ylxR (Uncharacterized protein YlxR), Bacillus subtilis [P32728]

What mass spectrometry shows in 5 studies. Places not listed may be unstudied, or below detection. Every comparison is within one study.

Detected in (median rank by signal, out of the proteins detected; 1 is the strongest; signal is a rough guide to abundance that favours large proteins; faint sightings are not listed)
cultured cells [no. 450 of 1800 (3 studies, 270 to 580)]
spores and germinating cells [no. 940 of 1500 (1 study)]
pellicle biofilm [no. 1400 of 2500 (1 study)]

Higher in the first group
3% ethanol (60 min) vs untreated, in rsbRA/rsbS stop-codon strain [Bacillus subtilis PY79 cells with stop codons in rsbRA and rsbS and deletion of other stressosome components]: 1.9x (n=3)

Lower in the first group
3% ethanol (60 min) vs untreated [Bacillus subtilis PY79 wild-type cells]: 1.7x (n=3)